## Keg1 (Glycine N-acyltransferase-like protein Keg1), Rattus norvegicus [Q9Z2Y0]

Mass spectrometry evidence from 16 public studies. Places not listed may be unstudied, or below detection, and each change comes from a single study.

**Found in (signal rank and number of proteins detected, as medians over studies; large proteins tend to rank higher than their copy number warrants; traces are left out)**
  kidney tubules — rank 840 of 5900 (1 study)
  glomerulus — rank 1400 of 6200 (1 study)
  kidney — rank 1300 of 4000 (6 studies, 830 to 2900)
  liver — rank 1300 of 3000 (12 studies, middle half 920 to 1500)
  primary hepatocytes — rank 1400 of 2200 (1 study)

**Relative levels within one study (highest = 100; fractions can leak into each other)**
  liver 100, kidney 53

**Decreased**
  liver of rats | ZSF1 obese HFpEF vs WKY control | 2.4× (n=5)

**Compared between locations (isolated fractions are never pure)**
  Rattus norvegicus | tubules vs glomeruli, after ex vivo perifusion | 2.7× higher (n=3)
  Rattus norvegicus | liver vs brain | quantified only in liver (n=8, technical repeats)
  Rattus norvegicus | testis vs liver | quantified only in liver (n=3)